**Cars1 (Cysteine--tRNA ligase, cytoplasmic) in Rattus norvegicus**

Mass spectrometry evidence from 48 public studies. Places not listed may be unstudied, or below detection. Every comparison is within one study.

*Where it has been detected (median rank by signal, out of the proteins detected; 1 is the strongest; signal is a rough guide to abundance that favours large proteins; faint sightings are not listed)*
- astrocytes | rank 460 of 3700 (1 study)
- cortical neurons | rank 570 of 4700 (1 study)
- cardiac fibroblasts | rank 450 of 2800 (1 study)
- RCS cells | rank 590 of 3400 (1 study)
- NR8383 cells | rank 980 of 6000 (1 study)
- prostate | rank 790 of 3900 (1 study)
- INS-1 cells | rank 970 of 5000 (1 study)
- submandibular gland | rank 1100 of 4700 (1 study)
- PC12 cells | rank 1000 of 3900 (1 study)
- cardiomyocytes | rank 1000 of 3500 (2 studies, 530 to 1500)
- cultured neuronal cells | rank 1400 of 6300 (1 study)
- nucleus accumbens | rank 1500 of 5900 (2 studies, 1400 to 1600)
- medial amygdala | rank 1400 of 4500 (1 study)
- liver | rank 1200 of 3600 (6 studies, 780 to 1400)
- frontal cortex | rank 1500 of 5800 (2 studies, 1100 to 1900)
- brain | rank 1300 of 3900 (3 studies, 740 to 1300)
- spinal cord | rank 1800 of 6700 (2 studies, 1200 to 2300)
- hippocampus | rank 1600 of 4800 (7 studies, 1100 to 2600)
- trigeminal ganglion | rank 1600 of 4800 (1 study)
- cardiomyocyte-neuron co-culture | rank 1100 of 2500 (1 study)
- bone marrow mesenchymal stromal cells | rank 2200 of 7300 (1 study)
- neocortex | rank 1500 of 3300 (1 study)
- INS-1E cells | rank 2900 of 10000 (1 study)
- testis | rank 1900 of 4400 (2 studies, 1600 to 2200)
- skeletal muscle | rank 1800 of 3400 (1 study)
- cochlea | rank 1400 of 2000 (1 study)
- kidney | rank 2800 of 7300 (3 studies, 2500 to 3000)
- ovary | rank 1600 of 2300 (1 study)
- kidney tubules | rank 2700 of 5900 (1 study)
- heart | rank 2400 of 4600 (3 studies, 2300 to 2800)
- cerebellar white matter | rank 2500 of 4900 (1 study)
- atrial cardiomyocytes | rank 2400 of 4400 (1 study)
- cerebellum molecular layer | rank 2600 of 5100 (1 study)
- medial prefrontal cortex | rank 2700 of 4500 (1 study)
- lung | rank 3600 of 7600 (2 studies, 2500 to 4700)
- heart left ventricle | rank 2700 of 3900 (1 study)
- glomerulus | rank 3900 of 6200 (1 study)

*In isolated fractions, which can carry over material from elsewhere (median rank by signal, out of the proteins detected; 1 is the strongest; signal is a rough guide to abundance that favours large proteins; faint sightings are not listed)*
- cultured neuronal cells, culture medium | rank 820 of 2900 (1 study)
- frontal cortex, synaptosomes | rank 1300 of 6700 (1 study)
- INS-1E cells, cytoplasm | rank 1400 of 6800 (1 study)

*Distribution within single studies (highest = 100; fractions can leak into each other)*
- testis 100, skeletal muscle 74, lung 50, kidney 39
- fractions of INS-1E cells: cytoplasm 100, whole 31, membranes 13, nucleus 2

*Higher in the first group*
- pregnancy (day 18 of gestation) vs non-pregnant, in liver of adult female Wistar rats: 2.3-fold (n=7)

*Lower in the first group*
- 3D spheroid culture vs 2D monolayer culture, in primary cells from DMBA-induced mammary tumours of female Wistar rats, expanded in culture: 1.7-fold (n=5)

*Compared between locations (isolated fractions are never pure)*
- cytoplasm vs total lysate, in Rattus norvegicus INS-1E cells: 2.2-fold higher (n=3)
- membrane fraction vs total lysate, in Rattus norvegicus INS-1E cells: 3-fold lower (n=3)
- nucleus vs total lysate, in Rattus norvegicus INS-1E cells: 12-fold lower (n=3)
- leg muscle vs kidney, in Rattus norvegicus: 2.1-fold higher (n=4)
- testis vs kidney, in Rattus norvegicus: 2.7-fold higher (n=4)